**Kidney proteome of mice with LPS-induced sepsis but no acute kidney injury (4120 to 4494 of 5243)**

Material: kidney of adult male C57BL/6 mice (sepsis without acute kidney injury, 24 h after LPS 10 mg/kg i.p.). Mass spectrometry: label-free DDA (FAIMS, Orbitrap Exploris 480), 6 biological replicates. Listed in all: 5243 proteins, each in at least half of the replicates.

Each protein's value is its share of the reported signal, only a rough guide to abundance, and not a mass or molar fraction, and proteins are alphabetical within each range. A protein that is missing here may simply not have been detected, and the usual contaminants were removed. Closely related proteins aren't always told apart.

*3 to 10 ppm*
Abcb1a (ATP-dependent translocase ABCB1)
Adam17 (Disintegrin and metalloproteinase domain-containing protein 17)
Adgrg1 (Adhesion G-protein coupled receptor G1)
Adnp (Activity-dependent neuroprotector homeobox protein)
Aif1 (Allograft inflammatory factor 1)
Alkbh7 (Alpha-ketoglutarate-dependent dioxygenase alkB homolog 7, mitochondrial)
Ampd2 (AMP deaminase 2)
Angel2 (Protein angel homolog 2)
Anks1a (Ankyrin repeat and SAM domain-containing protein 1A)
Aqp4 (Aquaporin-4)
Arhgef18 (Rho guanine nucleotide exchange factor 18)
Arhgef5 (Rho guanine nucleotide exchange factor 5)
Arid1a (AT-rich interactive domain-containing protein 1A)
Arid1b (AT-rich interactive domain-containing protein 1B)
Armc8 (Armadillo repeat-containing protein 8)
Aspg (60 kDa lysophospholipase)
Atg4b (Cysteine protease ATG4B)
Atp2c1 (Calcium-transporting ATPase type 2C member 1)
Atp7a (Copper-transporting ATPase 1)
Atp9b (Probable phospholipid-transporting ATPase IIB)
B3glct (Beta-1,3-glucosyltransferase)
B4galt1 (Beta-1,4-galactosyltransferase 1)
Baiap2l1 (BAR/IMD domain-containing adapter protein 2-like 1)
Baiap2l2 (BAR/IMD domain-containing adapter protein 2-like 2)
Bsdc1 (BSD domain-containing protein 1)
C1galt1 (Glycoprotein-N-acetylgalactosamine 3-beta-galactosyltransferase 1)
C1qb (Complement C1q subcomponent subunit B)
C2 (Complement C2)
Ca5a (Carbonic anhydrase 5A, mitochondrial)
Calcrl (Calcitonin gene-related peptide type 1 receptor)
Camk1 (Calcium/calmodulin-dependent protein kinase type 1)
Cav2 (Caveolin-2)
Ccdc9 (Coiled-coil domain-containing protein 9)
Cd14 (Monocyte differentiation antigen CD14)
Cdc40 (Pre-mRNA-processing factor 17)
Cdc42ep1 (Cdc42 effector protein 1)
Cdk18 (Cyclin-dependent kinase 18)
Cdk9 (Cyclin-dependent kinase 9)
Cdkn2aip (CDKN2A-interacting protein)
Cdo1 (Cysteine dioxygenase type 1)
Cep295 (Centrosomal protein of 295 kDa)
Cetn3 (Centrin-3)
Cfdp1 (Craniofacial development protein 1)
Cggbp1 (CGG triplet repeat-binding protein 1)
Cmah (Cytidine monophosphate-N-acetylneuraminic acid hydroxylase)
Cmtr1 (Cap-specific mRNA (nucleoside-2'-O-)-methyltransferase 1)
Cobl (Protein cordon-bleu)
Cog2 (Conserved oligomeric Golgi complex subunit 2)
Cog6 (Conserved oligomeric Golgi complex subunit 6)
Commd10 (COMM domain-containing protein 10)
Commd6 (COMM domain-containing protein 6)
Cox11 (Cytochrome c oxidase assembly protein COX11, mitochondrial)
Crnkl1 (Crooked neck-like protein 1)
Ctdsp1 (Carboxy-terminal domain RNA polymerase II polypeptide A small phosphatase 1)
Ctsc (Dipeptidyl peptidase 1)
Cybc1 (Cytochrome b-245 chaperone 1)
Cygb (Cytoglobin)
Cyhr1 (Cysteine and histidine-rich protein 1)
Cyp2d11 (Cytochrome P450 2D11)
Daam1 (Disheveled-associated activator of morphogenesis 1)
Ddx3y (ATP-dependent RNA helicase DDX3Y)
Dennd1a (DENN domain-containing protein 1A)
Dennd4c (DENN domain-containing protein 4C)
Derl2 (Derlin-2)
Dhrsx (Polyprenol dehydrogenase)
Dhx58 (ATP-dependent RNA helicase DHX58)
Dmxl2 (DmX-like protein 2)
Dnajb1 (DnaJ homolog subfamily B member 1)
Dnajc10 (DnaJ homolog subfamily C member 10)
Dnajc30 (DnaJ homolog subfamily C member 30, mitochondrial)
Dpf2 (Zinc finger protein ubi-d4)
Dr1 (Protein Dr1)
Drap1 (Dr1-associated corepressor)
Dyrk1a (Dual specificity tyrosine-phosphorylation-regulated kinase 1A)
Ece1 (Endothelin-converting enzyme 1)
Eef1akmt2 (EEF1A lysine methyltransferase 2)
Eif2d (Eukaryotic translation initiation factor 2D)
Eif2s3y (Eukaryotic translation initiation factor 2 subunit 3, Y-linked)
Emc10 (ER membrane protein complex subunit 10)
Emd (Emerin)
Engase (Cytosolic endo-beta-N-acetylglucosaminidase)
Eno3 (Beta-enolase)
Enpp5 (Ectonucleotide pyrophosphatase/phosphodiesterase family member 5)
Entpd4 (Ectonucleoside triphosphate diphosphohydrolase 4)
Epm2aip1 (EPM2A-interacting protein 1)
Ergic2 (Endoplasmic reticulum-Golgi intermediate compartment protein 2)
Etnk1 (Ethanolamine kinase 1)
Exosc2 (Exosome complex component RRP4)
Exosc8 (Exosome complex component RRP43)
F12 (Coagulation factor XII)
F13a1 (Coagulation factor XIII A chain)
Fadd (FAS-associated death domain protein)
Fam32a (Protein FAM32A)
Fam83h (Protein FAM83H)
Fblim1 (Filamin-binding LIM protein 1)
Fcer1g (High affinity immunoglobulin epsilon receptor subunit gamma)
Fermt3 (Fermitin family homolog 3)
Ferry3 (FERRY endosomal RAB5 effector complex subunit 3)
Gabarapl2 (Gamma-aminobutyric acid receptor-associated protein-like 2)
Gatad2a (Transcriptional repressor p66 alpha)
Gatad2b (Transcriptional repressor p66-beta)
Gatc (Glutamyl-tRNA(Gln) amidotransferase subunit C, mitochondrial)
Get4 (Golgi to ER traffic protein 4 homolog)
Gga2 (ADP-ribosylation factor-binding protein GGA2)
Gm4952 (Glycine N-acyltransferase-like protein)
Gnb4 (Guanine nucleotide-binding protein subunit beta-4)
Gpkow (G-patch domain and KOW motifs-containing protein)
Gtf3c4 (General transcription factor 3C polypeptide 4)
Gtpbp8 (GTP-binding protein 8)
H1-2 (Histone H1.2)
H2bu2 (H2B.U histone 2)
Hexa (Beta-hexosaminidase subunit alpha)
Hnf1b (Hepatocyte nuclear factor 1-beta)
Hsd17b2 (Estradiol 17-beta-dehydrogenase 2)
Hsd17b7 (3-keto-steroid reductase/17-beta-hydroxysteroid dehydrogenase 7)
Hsdl1 (Inactive hydroxysteroid dehydrogenase-like protein 1)
Hspa13 (Heat shock 70 kDa protein 13)
Hyal2 (Hyaluronidase-2)
Ikbkb (Inhibitor of nuclear factor kappa-B kinase subunit beta)
Il1rap (Interleukin-1 receptor accessory protein)
Khdrbs3 (KH domain-containing, RNA-binding, signal transduction-associated protein 3)
Klkb1 (Plasma kallikrein)
Larp7 (La-related protein 7)
Ldb3 (LIM domain-binding protein 3)
Lias (Lipoyl synthase, mitochondrial)
Lifr (Leukemia inhibitory factor receptor)
Limch1 (LIM and calponin homology domains-containing protein 1)
Lipe (Hormone-sensitive lipase)
Lpin1 (Phosphatidate phosphatase LPIN1)
Lrch1 (Leucine-rich repeat and calponin homology domain-containing protein 1)
Map1s (Microtubule-associated protein 1S)
Mark3 (MAP/microtubule affinity-regulating kinase 3)
Mboat7 (Membrane-bound acylglycerophosphatidylinositol O-acyltransferase MBOAT7)
Mcmbp (Mini-chromosome maintenance complex-binding protein)
Meak7 (MTOR-associated protein MEAK7)
Mib1 (E3 ubiquitin-protein ligase MIB1)
Mkrn2 (E3 ubiquitin-protein ligase makorin-2)
Mlf2 (Myeloid leukemia factor 2)
Mndal (Myeloid cell nuclear differentiation antigen-like protein)
Mob2 (MOB kinase activator 2)
Mogat1 (2-acylglycerol O-acyltransferase 1)
Mrpl23 (Large ribosomal subunit protein uL23m)
Mrpl27 (Large ribosomal subunit protein bL27m)
Mrpl30 (Large ribosomal subunit protein uL30m)
Mrpl33 (Large ribosomal subunit protein bL33m)
Mrpl35 (Large ribosomal subunit protein bL35m)
Mrpl55 (Large ribosomal subunit protein mL55)
Mrps12 (Small ribosomal subunit protein uS12m)
Mrps18a (Large ribosomal subunit protein mL66)
Mrrf (Ribosome-recycling factor, mitochondrial)
Mtg1 (Mitochondrial ribosome-associated GTPase 1)
Mtmr11 (Myotubularin-related protein 11)
Mto1 (5-taurinomethyluridine-[tRNA] synthase subunit MTO1, mitochondrial)
Mvk (Mevalonate kinase)
Mxra7 (Matrix-remodeling-associated protein 7)
Myorg (Myogenesis-regulating glycosidase)
Naa16 (N-alpha-acetyltransferase 16, NatA auxiliary subunit)
Naaa (N-acylethanolamine-hydrolyzing acid amidase)
Nanp (N-acylneuraminate-9-phosphatase)
Nectin1 (Nectin-1)
Nek9 (Serine/threonine-protein kinase Nek9)
Nfkb2 (Nuclear factor NF-kappa-B p100 subunit)
Ngef (Ephexin-1)
Nhsl2 (NHS-like protein 2)
Nkiras2 (NF-kappa-B inhibitor-interacting Ras-like protein 2)
Nop16 (Nucleolar protein 16)
Npnt (Nephronectin)
Nr3c1 (Glucocorticoid receptor)
Nrbp1 (Nuclear receptor-binding protein)
Nrbp2 (Nuclear receptor-binding protein 2)
Ntpcr (Cancer-related nucleoside-triphosphatase homolog)
Nudt13 (NAD(P)H pyrophosphatase NUDT13, mitochondrial)
Nudt14 (Uridine diphosphate glucose pyrophosphatase NUDT14)
Nup43 (Nucleoporin Nup43)
Oasl1 (2'-5'-oligoadenylate synthase-like protein 1)
Ocln (Occludin)
Ogfod3 (2-oxoglutarate and iron-dependent oxygenase domain-containing protein 3)
Oma1 (Metalloendopeptidase OMA1, mitochondrial)
P01636 (Ig kappa chain V-V region MOPC 149)
P01807 (Ig heavy chain V region X44)
P01843 (Ig lambda-1 chain C region)
P18528 (Ig heavy chain V region 6.96)
Pacsin1 (Protein kinase C and casein kinase substrate in neurons protein 1)
Pald1 (Paladin)
Pard3b (Partitioning defective 3 homolog B)
Pcbp3 (Poly(rC)-binding protein 3)
Pdcl3 (Phosducin-like protein 3)
Pde6d (Retinal rod rhodopsin-sensitive cGMP 3',5'-cyclic phosphodiesterase subunit delta)
Pdk4 ([Pyruvate dehydrogenase (acetyl-transferring)] kinase isozyme 4, mitochondrial)
Pdp1 ([Pyruvate dehydrogenase [acetyl-transferring]]-phosphatase 1, mitochondrial)
Pgghg (Protein-glucosylgalactosylhydroxylysine glucosidase)
Pgpep1 (Pyroglutamyl-peptidase 1)
Pih1d1 (PIH1 domain-containing protein 1)
Pik3cb (Phosphatidylinositol 4,5-bisphosphate 3-kinase catalytic subunit beta isoform)
Pla2g4a (Cytosolic phospholipase A2)
Plcd1 (1-phosphatidylinositol 4,5-bisphosphate phosphodiesterase delta-1)
Plod2 (Procollagen-lysine,2-oxoglutarate 5-dioxygenase 2)
Plpp2 (Phospholipid phosphatase 2)
Plscr3 (Phospholipid scramblase 3)
Pofut2 (GDP-fucose protein O-fucosyltransferase 2)
Poglut1 (Protein O-glucosyltransferase 1)
Poglut3 (Protein O-glucosyltransferase 3)
Polg2 (DNA polymerase subunit gamma-2)
Polr2e (DNA-directed RNA polymerases I, II, and III subunit RPABC1)
Polr2i (DNA-directed RNA polymerase II subunit RPB9)
Pon3 (Serum paraoxonase/lactonase 3)
Ppcdc (Phosphopantothenoylcysteine decarboxylase)
Ppip5k1 (Inositol hexakisphosphate and diphosphoinositol-pentakisphosphate kinase 1)
Ppp2r5c (Serine/threonine-protein phosphatase 2A 56 kDa regulatory subunit gamma isoform)
Ppt2 (Lysosomal thioesterase PPT2)
Ppwd1 (Peptidylprolyl isomerase domain and WD repeat-containing protein 1)
Prkcz (Protein kinase C zeta type)
Prorp (Mitochondrial ribonuclease P catalytic subunit)
Prxl2b (Prostamide/prostaglandin F synthase)
Pten (Phosphatidylinositol 3,4,5-trisphosphate 3-phosphatase and dual-specificity protein phosphatase PTEN)
Ptgds (Prostaglandin-H2 D-isomerase)
Ptgis (Prostacyclin synthase)
Pth1r (Parathyroid hormone/parathyroid hormone-related peptide receptor)
Ptpn13 (Tyrosine-protein phosphatase non-receptor type 13)
Pycard (Apoptosis-associated speck-like protein containing a CARD)
Q8C3W1 (Uncharacterized protein C1orf198 homolog)
Q9CYI0 (Protein Njmu-R1)
Rab13 (Ras-related protein Rab-13)
Rab23 (Ras-related protein Rab-23)
Rab43 (Ras-related protein Rab-43)
Rab4b (Ras-related protein Rab-4B)
Rabac1 (Prenylated Rab acceptor protein 1)
Rabgef1 (Rab5 GDP/GTP exchange factor)
Ralgapa2 (Ral GTPase-activating protein subunit alpha-2)
Rbm12 (RNA-binding protein 12)
Rbmx (RNA-binding motif protein, X chromosome)
Reep3 (Receptor expression-enhancing protein 3)
Reg1 (Lithostathine-1)
Reg3g (Regenerating islet-derived protein 3-gamma)
Reps1 (RalBP1-associated Eps domain-containing protein 1)
Rhag (Ammonium transporter Rh type A)
Rmc1 (Regulator of MON1-CCZ1 complex)
Rmdn2 (Regulator of microtubule dynamics protein 2)
Rnf121 (E3 ubiquitin ligase Rnf121)
Rnf123 (E3 ubiquitin-protein ligase RNF123)
Rngtt (mRNA-capping enzyme)
Rpa2 (Replication protein A 32 kDa subunit)
Rpe (Ribulose-phosphate 3-epimerase)
Rpl14 (Large ribosomal subunit protein eL14)
Rpl22l1 (Ribosomal protein eL22-like 1)
Rps6ka1 (Ribosomal protein S6 kinase alpha-1)
Rrp12 (RRP12-like protein)
S100a8 (Protein S100-A8)
Scaf4 (SR-related and CTD-associated factor 4)
Sdf2 (Stromal cell-derived factor 2)
Selenbp2 (Selenium-binding protein 2)
Selenop (Selenoprotein P)
Septin10 (Septin-10)
Sh3gl2 (Endophilin-A1)
Sin3a (Paired amphipathic helix protein Sin3a)
Sirpa (Tyrosine-protein phosphatase non-receptor type substrate 1)
Slc1a4 (Neutral amino acid transporter A)
Slc22a27 (Solute carrier family 22 member 27)
Slc26a4 (Pendrin)
Slc35b2 (Adenosine 3'-phospho 5'-phosphosulfate transporter 1)
Slc51a (Organic solute transporter subunit alpha)
Slc6a8 (Sodium- and chloride-dependent creatine transporter 1)
Smarcd1 (SWI/SNF-related matrix-associated actin-dependent regulator of chromatin subfamily D member 1)
Smug1 (Single-strand selective monofunctional uracil DNA glycosylase)
Sort1 (Sortilin)
Sp100 (Nuclear autoantigen Sp-100)
Sp3 (Transcription factor Sp3)
Sparc (SPARC)
Spart (Spartin)
Specc1l (Cytospin-A)
Spp2 (Secreted phosphoprotein 24)
Srgap2 (SLIT-ROBO Rho GTPase-activating protein 2)
Ssu72 (RNA polymerase II subunit A C-terminal domain phosphatase SSU72)
St6galnac2 (Alpha-N-acetylgalactosaminide alpha-2,6-sialyltransferase 2)
Sult1a1 (Sulfotransferase 1A1)
Syne1 (Nesprin-1)
Sypl2 (Synaptophysin-like protein 2)
Tax1bp1 (Tax1-binding protein 1 homolog)
Tbc1d22a (TBC1 domain family member 22A)
Tbc1d8b (TBC1 domain family member 8B)
Tbck (TBC domain-containing protein kinase-like protein)
Tbk1 (Serine/threonine-protein kinase TBK1)
TCAIM (T-cell activation inhibitor, mitochondrial)
Tdrp (Testis development-related protein)
Tgfb1i1 (Transforming growth factor beta-1-induced transcript 1 protein)
Tgfbrap1 (Transforming growth factor-beta receptor-associated protein 1)
Thoc5 (THO complex subunit 5 homolog)
Thtpa (Thiamine-triphosphatase)
Thumpd3 (tRNA (guanine(6)-N(2))-methyltransferase THUMP3)
Timm10b (Mitochondrial import inner membrane translocase subunit Tim10 B)
Timm17a (Mitochondrial import inner membrane translocase subunit Tim17-A)
Tmem119 (Transmembrane protein 119)
Tmem120a (Transmembrane protein 120A)
Tmem167a (Protein kish-A)
Tmem175 (Endosomal/lysosomal proton channel TMEM175)
Tmem186 (Transmembrane protein 186)
Tmem192 (Transmembrane protein 192)
Tmx4 (Thioredoxin-related transmembrane protein 4)
Tor1a (Torsin-1A)
Tor1b (Torsin-1B)
Tprkb (EKC/KEOPS complex subunit Tprkb)
Traf6 (TNF receptor-associated factor 6)
Trappc10 (Trafficking protein particle complex subunit 10)
Trim32 (E3 ubiquitin-protein ligase TRIM32)
Trim47 (E3 ubiquitin-protein ligase TRIM47)
Trip4 (Activating signal cointegrator 1)
Trmt2a (tRNA (uracil-5-)-methyltransferase homolog A)
Trrap (Transformation/transcription domain-associated protein)
Tspan31 (Tetraspanin-31)
Tspan33 (Tetraspanin-33)
Ubac1 (Ubiquitin-associated domain-containing protein 1)
Ubap2 (Ubiquitin-associated protein 2)
Ube2b (Ubiquitin-conjugating enzyme E2 B)
Ube2g1 (Ubiquitin-conjugating enzyme E2 G1)
Ubp1 (Upstream-binding protein 1)
Ubr3 (E3 ubiquitin-protein ligase UBR3)
Ugt1a6 (UDP-glucuronosyltransferase 1A6)
Uros (Uroporphyrinogen-III synthase)
Usp39 (Ubiquitin carboxyl-terminal hydrolase 39)
Vamp2 (Vesicle-associated membrane protein 2)
Vipas39 (Spermatogenesis-defective protein 39 homolog)
Vps26c (Vacuolar protein sorting-associated protein 26C)
Vps33a (Vacuolar protein sorting-associated protein 33A)
Vps8 (Vacuolar protein sorting-associated protein 8 homolog)
Washc3 (WASH complex subunit 3)
Wdr18 (WD repeat-containing protein 18)
Wdr20 (WD repeat-containing protein 20)
Wdr26 (WD repeat-containing protein 26)
Wdr33 (pre-mRNA 3' end processing protein WDR33)
Wdr43 (WD repeat-containing protein 43)
Wdr55 (WD repeat-containing protein 55)
Wfs1 (Wolframin)
Wipi1 (WD repeat domain phosphoinositide-interacting protein 1)
Xpot (Exportin-T)
Ythdf1 (YTH domain-containing family protein 1)
Zc3h14 (Zinc finger CCCH domain-containing protein 14)
Zcchc8 (Zinc finger CCHC domain-containing protein 8)
Zfand2b (AN1-type zinc finger protein 2B)
Zfyve1 (Zinc finger FYVE domain-containing protein 1)
Zfyve21 (Zinc finger FYVE domain-containing protein 21)
Znf185 (Zinc finger protein 185)
Znrf2 (E3 ubiquitin-protein ligase ZNRF2)
Zw10 (Centromere/kinetochore protein zw10 homolog)

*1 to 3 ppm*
Bag5 (BAG family molecular chaperone regulator 5)
Bccip (BRCA2 and CDKN1A-interacting protein)
Bop1 (Ribosome biogenesis protein BOP1)
Bud31 (Protein BUD31 homolog)
Hip1 (Huntingtin-interacting protein 1)
Hs2st1 (Heparan sulfate 2-O-sulfotransferase 1)
Ift122 (Intraflagellar transport protein 122 homolog)
Kif2a (Kinesin-like protein KIF2A)
Kti12 (Protein KTI12 homolog)
Mcrip2 (MAPK regulated corepressor interacting protein 2)
Msh2 (DNA mismatch repair protein Msh2)
Msto1 (Protein misato homolog 1)
Myl6b (Myosin light chain 6B)
Nudt16 (U8 snoRNA-decapping enzyme)
Osbpl10 (Oxysterol-binding protein-related protein 10)
Osbpl11 (Oxysterol-binding protein-related protein 11)
P01655 (Ig kappa chain V-III region PC 7132)
Pdpk1 (3-phosphoinositide-dependent protein kinase 1)
Pelp1 (Proline-, glutamic acid- and leucine-rich protein 1)
Prmt3 (Protein arginine N-methyltransferase 3)
Rab3a (Ras-related protein Rab-3A)
Rbfa (Putative ribosome-binding factor A, mitochondrial)
Rwdd4 (RWD domain-containing protein 4)
Scyl3 (Protein-associating with the carboxyl-terminal domain of ezrin)
Selenos (Selenoprotein S)
Slc19a3 (Thiamine transporter 2)
Slc29a3 (Equilibrative nucleoside transporter 3)
Stx2 (Syntaxin-2)
Tbc1d17 (TBC1 domain family member 17)
Tfip11 (Tuftelin-interacting protein 11)
Upb1 (Beta-ureidopropionase)
Zhx3 (Zinc fingers and homeoboxes protein 3)